## TTR (Transthyretin) in Canis lupus

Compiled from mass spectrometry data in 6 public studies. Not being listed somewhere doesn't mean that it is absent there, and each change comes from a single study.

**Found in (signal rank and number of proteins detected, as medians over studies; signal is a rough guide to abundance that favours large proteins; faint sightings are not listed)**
* cerebrospinal fluid	no. 9 of 1000 (1 study)
* mammary gland stroma	no. 23 of 160 (1 study)
* blood plasma	no. 120 of 220 (1 study)

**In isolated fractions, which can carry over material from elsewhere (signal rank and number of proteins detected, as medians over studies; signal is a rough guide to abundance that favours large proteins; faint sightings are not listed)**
* cerebrospinal fluid, SEC fraction 5	no. 6 of 1200 (1 study)
* cerebrospinal fluid, extracellular vesicles	no. 6 of 670 (2 studies, 5 to 6)
* cerebrospinal fluid, SEC fraction 4	no. 8 of 1100 (1 study)
* cerebrospinal fluid, depleted of abundant proteins	no. 10 of 1100 (1 study)
* blood serum, depleted of abundant proteins	no. 54 of 370 (1 study)
* proximal colon, mucus	no. 410 of 3200 (1 study)
* ileum, mucus	no. 420 of 3100 (1 study)
* duodenum, mucus	no. 470 of 3300 (1 study)
* cecum, mucus	no. 430 of 2700 (1 study)
* distal colon, mucus	no. 520 of 3600 (1 study)
* jejunum, mucus	no. 860 of 3500 (1 study)